Title: Mediator of RNA polymerase II transcription subunit 20 (mdt-20) in Caenorhabditis elegans [Q9N5A1]

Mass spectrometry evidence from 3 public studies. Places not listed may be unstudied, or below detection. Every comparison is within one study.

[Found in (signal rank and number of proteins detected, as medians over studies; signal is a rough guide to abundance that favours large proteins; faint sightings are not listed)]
• young adult — #3300 of 4900 (1 study)
• whole organism — #3500 of 5300 (1 study)
• whole animal — #4000 of 6000 (1 study)